**UPF0180 protein YkuS (ykuS), Bacillus subtilis**

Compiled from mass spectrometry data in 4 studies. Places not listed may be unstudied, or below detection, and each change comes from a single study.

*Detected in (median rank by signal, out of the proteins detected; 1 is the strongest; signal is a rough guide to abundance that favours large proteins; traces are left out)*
• spores and germinating cells: rank 22 of 1500 (1 study)
• spores: rank 170 of 1500 (2 studies, 4 to 340)

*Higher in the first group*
• 20 h vs 8 h of biofilm growth [pellicle biofilm of Bacillus subtilis NCIB 3610]: quantified only in 20 h (n=3)
• 32 h vs 8 h of biofilm growth [pellicle biofilm of Bacillus subtilis NCIB 3610]: quantified only in 32 h (n=3)